**Homo sapiens TNFRSF14 – Tumor necrosis factor receptor superfamily member 14**

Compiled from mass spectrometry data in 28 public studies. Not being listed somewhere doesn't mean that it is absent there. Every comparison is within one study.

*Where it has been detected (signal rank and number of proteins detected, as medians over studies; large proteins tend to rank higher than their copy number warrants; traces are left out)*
• urine: #210 of 900 (9 studies, middle half 190 to 340)
• bronchoalveolar lavage fluid: #850 of 2000 (1 study)
• amniotic fluid: #820 of 1800 (1 study)
• U-87 MG cells: #1300 of 2500 (1 study)
• monocyte-derived macrophages: #2900 of 5000 (2 studies, 2700 to 3000)
• microglia: #4000 of 7200 (1 study)
• melanoma cells: #4800 of 7400 (1 study)
• SK-MEL-28 cells: #7500 of 11000 (1 study)

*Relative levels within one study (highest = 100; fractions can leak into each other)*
• REH cells cell surface 100, EBV B lymphoblastoid cells cell surface 52
• COG-LL-355h cells 100, COG-LL-356h cells 67, CCRF-SB cells 57, 380 cells 56, down to RPMI-8402 cells 5

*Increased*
• about 31-33 weeks vs about 20 weeks of gestation — albumin-depleted amniotic fluid from pregnant women — 1.5-fold (n=7)

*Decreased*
• LPS (24 h) vs unstimulated — human iPSC-derived macrophages (KOLF2 line) differentiated in culture — 2.1-fold (n=3)
• large cell neuroendocrine carcinoma vs adenocarcinoma — early-stage non-small cell lung cancer tumours — 1.4-fold (n=10)
• CKD stage 3 vs healthy controls — urine of adult people — 4.2-fold (n=6)
• CKD stage 5 vs healthy controls — urine of adult people — 13-fold (n=6)
• CKD stage 5 vs CKD stage 1 — urine of adult people — 3.8-fold (n=9)
• recipients 4 weeks after transplantation vs donors before transplantation — urine of people in living kidney transplantation — 1.6-fold (n=23)

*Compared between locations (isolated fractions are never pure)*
• membrane/organelle fraction vs cytosol, resting cells — Homo sapiens CD4+ T cells — 2.8-fold higher (n=3)

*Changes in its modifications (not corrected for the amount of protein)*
• S240 phosphorylation (Q92956): 30 min anti-IgM stimulation vs unstimulated, both with DMSO solvent — human BL-2 Burkitt lymphoma cells — 1.8-fold higher (n=2)
• S240 phosphorylation (Q92956): CRP-XL (10 µg/ml, 5 min) vs resting — washed blood platelets from healthy adult volunteers — 16-fold higher (n=5)
• S240 phosphorylation (Q92956): VEGFA (5 min) vs untreated — human coronary artery endothelial cells in culture — quantified only in VEGFA 5 min (n=4)
• S240 phosphorylation (Q92956): VEGFA (15 min) vs untreated — human coronary artery endothelial cells in culture — quantified only in VEGFA 15 min (n=4)
• S240 phosphorylation (Q92956): SCF (8 min) vs untreated — human skin-derived mast cells cultured from skin — 5-fold higher (n=3)
• S240 phosphorylation (Q92956): SCF (30 min) vs untreated — human skin-derived mast cells cultured from skin — 3.8-fold higher (n=3)
• S240 phosphorylation (Q92956): SCF (8 min) vs untreated — human skin-derived mast cells cultured from foreskin tissue — 5-fold higher (n=3)
• S240 phosphorylation (Q92956): SCF (30 min) vs untreated — human skin-derived mast cells cultured from foreskin tissue — 3.8-fold higher (n=3)